Title: Rhodotorula toruloides Actin-binding, cofilin/tropomyosin type domain containing protein (RHTO_00733) [M7XF40]

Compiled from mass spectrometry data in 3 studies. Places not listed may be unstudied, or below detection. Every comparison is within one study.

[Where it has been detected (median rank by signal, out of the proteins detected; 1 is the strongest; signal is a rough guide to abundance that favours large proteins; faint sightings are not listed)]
cultured cells  rank 620 of 2600 (2 studies, 580 to 660)

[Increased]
xylose vs glucose as sole carbon source — Rhodotorula toruloides CBS 14 cells grown in batch bioreactor cultures under nitrogen limitation — 4.2× (n=3)
adapted strain with 20 mmol/L H2O2 (171 h) vs parental strain without H2O2 (168 h), both in late stationary phase — Rhodotorula toruloides cells grown on xylose in batch bioreactors — 1.9× (n=3)

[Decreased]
168 h late stationary phase vs 48 h exponential phase — Rhodotorula toruloides cells grown on xylose in batch bioreactors — 1.6× (n=3)